# Chlorocebus sabaeus A0A0D9QYG2 (Metallothionein)

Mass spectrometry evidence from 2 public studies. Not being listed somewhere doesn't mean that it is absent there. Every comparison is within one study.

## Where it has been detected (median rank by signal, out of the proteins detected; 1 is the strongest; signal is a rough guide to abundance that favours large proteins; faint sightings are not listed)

Vero E6 cells | #3000 of 6100 (1 study)
Vero E6 cells (Chlorocebus sabaeus with Severe acute respiratory syndrome coronavirus 2) | #3200 of 5200 (2 studies, 2300 to 4000)

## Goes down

SARS-CoV-2 infection (24 h) vs mock, in Vero E6 African green monkey kidney cells: 1.5x (n=3)